## Equus caballus PGM3 (Phosphoacetylglucosamine mutase) [A0A9L0RJ03]

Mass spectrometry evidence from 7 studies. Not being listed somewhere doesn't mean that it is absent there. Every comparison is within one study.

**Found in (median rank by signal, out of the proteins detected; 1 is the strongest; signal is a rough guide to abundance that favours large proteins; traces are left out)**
right atrium: rank 650 of 3900 (2 studies, 500 to 810)
left atrium: rank 610 of 3100 (3 studies, 510 to 790)
uterine fluid: rank 230 of 360 (1 study)
myofibroblasts: rank 750 of 3200 (1 study)
left ventricle: rank 850 of 3600 (2 studies, 570 to 1100)
right ventricle: rank 1000 of 4600 (1 study)
endometrium: rank 1100 of 2000 (1 study)
articular cartilage: rank 1700 of 3000 (1 study)